# ATP synthase F(0) complex subunit j, mitochondrial (ATP5MJ), Bos taurus

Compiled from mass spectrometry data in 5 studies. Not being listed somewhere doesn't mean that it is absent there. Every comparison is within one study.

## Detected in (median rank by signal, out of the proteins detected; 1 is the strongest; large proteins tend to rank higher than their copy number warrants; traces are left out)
- sperm [no. 700 of 2000 (2 studies, 140 to 1300)]
- endometrial epithelial cells [no. 940 of 1700 (1 study)]
- MDBK cells [no. 2000 of 3100 (1 study)]
- MDBK cells (Bos taurus with Caprine alphaherpesvirus 1) [no. 2000 of 3100 (1 study)]
- kidney [no. 3100 of 5200 (1 study)]